== Vibrio cholerae VC_2133, Flagellar M-ring protein [Q9KQ69] ==

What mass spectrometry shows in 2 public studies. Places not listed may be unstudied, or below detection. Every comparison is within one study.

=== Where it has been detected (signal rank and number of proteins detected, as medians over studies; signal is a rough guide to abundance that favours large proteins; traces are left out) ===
cultured cells [#990 of 2200 (1 study)]

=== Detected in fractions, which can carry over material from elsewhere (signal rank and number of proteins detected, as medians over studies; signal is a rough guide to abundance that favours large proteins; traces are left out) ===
cultured cells, membranes [#480 of 1700 (1 study)]

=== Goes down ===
rpoN knockout vs wild type — Vibrio cholerae cells — 1.3x (n=4)
rpoN knockout vs parent strain — Vibrio cholerae N16961 cells — 1.7x (n=4)